**rpsQ – Small ribosomal subunit protein uS17, Francisella tularensis [A0Q4J2]**

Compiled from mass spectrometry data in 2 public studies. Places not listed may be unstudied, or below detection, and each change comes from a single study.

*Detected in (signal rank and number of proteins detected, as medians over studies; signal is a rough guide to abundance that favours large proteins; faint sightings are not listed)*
  cultured cells; no. 160 of 1300 (1 study)

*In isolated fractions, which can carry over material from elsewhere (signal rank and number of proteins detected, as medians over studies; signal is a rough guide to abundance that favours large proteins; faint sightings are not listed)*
  cultured cells, membranes; no. 53 of 1100 (1 study)

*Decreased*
  lpxD1 null mutant vs wild type, both at 21 °C [membrane-enriched fraction of Francisella tularensis subsp. novicida U112 cultures]: 2× (n=3)
  lpxD1 null mutant vs wild type, both at 25 °C [membrane-enriched fraction of Francisella tularensis subsp. novicida U112 cultures]: 1.7× (n=3)